**mucB, Sigma factor AlgU regulatory protein MucB, Pseudomonas putida [Q88MY9]**

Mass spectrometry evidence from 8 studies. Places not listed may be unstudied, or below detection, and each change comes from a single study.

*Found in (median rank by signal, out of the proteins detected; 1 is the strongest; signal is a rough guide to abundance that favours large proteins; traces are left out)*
• cultured cells — no. 710 of 2100 (8 studies, middle half 680 to 970)

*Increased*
• Pseudomonas putida KT2440 cells in early exponential growth | 0.2 mM NaF vs no NaF in crcB deletion | 2.3-fold (n=3)

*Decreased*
• engineered Pseudomonas putida KT2440 strain grown in M9 minimal medium | L-malate added to D-alanine vs D-alanine alone | 1.7-fold (n=3)
• Pseudomonas putida KT2440 cells | 0.5 uM PQQ vs DMSO, start-phase culture | 1.6-fold (n=4)
• Pseudomonas putida KT2440 cells | 50 uM PQQ vs DMSO, start-phase culture | 1.9-fold (n=4)